**Gallus gallus MELK, Maternal embryonic leucine zipper kinase [A0A8V0X1Q7]**

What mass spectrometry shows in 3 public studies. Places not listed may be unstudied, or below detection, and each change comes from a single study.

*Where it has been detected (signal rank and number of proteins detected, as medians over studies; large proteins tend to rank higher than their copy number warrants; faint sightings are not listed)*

- midbrain | no. 2600 of 5800 (1 study)
- DT40 cells | no. 2600 of 5100 (2 studies, 1900 to 3300)

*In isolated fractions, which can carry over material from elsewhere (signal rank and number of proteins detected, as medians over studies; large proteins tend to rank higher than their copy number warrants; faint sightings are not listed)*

- DT40 cells, chromatin | no. 1100 of 4200 (1 study)